# LUC7L (LUC7 like) in Sus scrofa

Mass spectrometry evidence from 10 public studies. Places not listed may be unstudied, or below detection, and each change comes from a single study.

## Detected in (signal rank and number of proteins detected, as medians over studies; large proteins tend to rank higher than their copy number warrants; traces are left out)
* duodenum	rank 640 of 3500 (1 study)
* cecum	rank 660 of 3500 (1 study)
* ileum	rank 660 of 3300 (1 study)
* proximal colon	rank 740 of 3500 (1 study)
* stomach pylorus	rank 690 of 3000 (1 study)
* pancreatic ductal organoids	rank 1600 of 8300 (1 study)
* jejunum	rank 1000 of 3500 (1 study)
* distal colon	rank 1000 of 3200 (1 study)
* granulosa cells	rank 1700 of 3700 (2 studies, 1200 to 2200)
* peripheral blood mononuclear cells	rank 1700 of 2800 (1 study)
* pancreas	rank 3300 of 6500 (2 studies, 2600 to 4000)
* endometrium	rank 3100 of 5100 (1 study)
* pituitary gland	rank 3800 of 6400 (1 study)
* liver	rank 3800 of 5600 (1 study)